PCCA (Propionyl-CoA carboxylase alpha chain, mitochondrial) in Sus scrofa [P0DTA4]

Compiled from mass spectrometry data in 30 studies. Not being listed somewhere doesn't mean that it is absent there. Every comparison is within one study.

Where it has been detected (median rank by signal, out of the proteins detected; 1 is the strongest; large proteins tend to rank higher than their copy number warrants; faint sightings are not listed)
anterior pituitary cells  #250 of 6400 (1 study)
kidney  #240 of 3300 (1 study)
liver  #220 of 1500 (1 study)
heart  #230 of 1400 (1 study)
heart  #270 of 1700 (3 studies, 270 to 460)
liver  #400 of 3700 (2 studies, 200 to 600)
heart left ventricle  #430 of 2400 (2 studies, 300 to 560)
skeletal muscle  #700 of 3000 (1 study)
left atrium  #920 of 5200 (1 study)
right ventricle  #910 of 5000 (1 study)
granulosa cells  #740 of 3100 (1 study)
cerebral cortex  #890 of 4600 (1 study)
endometrium  #950 of 5100 (1 study)
right atrium  #970 of 5200 (1 study)
left ventricle  #1000 of 5000 (1 study)
stomach pylorus  #790 of 3000 (1 study)
fermented sausage (Sus scrofa with Lactococcus lactis)  #650 of 1900 (1 study)
longissimus dorsi muscle  #1100 of 5100 (1 study)
pancreas  #1300 of 6500 (2 studies, 770 to 1800)
caudate nucleus  #1100 of 5100 (1 study)
breast  #790 of 2200 (1 study)
glomerulus  #740 of 1400 (1 study)
adenohypophysis  #1000 of 2600 (1 study)
cecum  #1200 of 3500 (1 study)
ileum  #1300 of 3300 (1 study)
pancreatic ductal organoids  #2000 of 8300 (1 study)
distal colon  #1300 of 3200 (1 study)
proximal colon  #1500 of 3500 (1 study)
artery  #1200 of 2100 (1 study)
jejunum  #1500 of 3500 (1 study)
lung  #1800 of 4600 (1 study)
duodenum  #2100 of 3500 (1 study)
lung  #2800 of 6100 (1 study)
lung lower lobe  #2200 of 3200 (1 study)

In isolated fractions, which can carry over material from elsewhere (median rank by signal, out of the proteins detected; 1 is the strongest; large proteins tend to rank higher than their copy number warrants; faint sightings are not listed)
liver, microsomes  #48 of 1600 (1 study)
liver, cytosol  #290 of 1300 (1 study)

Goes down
360 days vs 60 days of age — backfat of Ningxiang barrow pigs — 1.4× (n=3)
6 months vs 0 months old, small-body Lijiang pigs — longissimus dorsi muscle of small-body Lijiang pigs — 1.6× (n=3)
Duchenne muscular dystrophy model (DMD exon 52 deletion) vs wild type — skeletal muscle (tibialis cranialis) of 3.5-month-old pigs — 2.1× (n=3)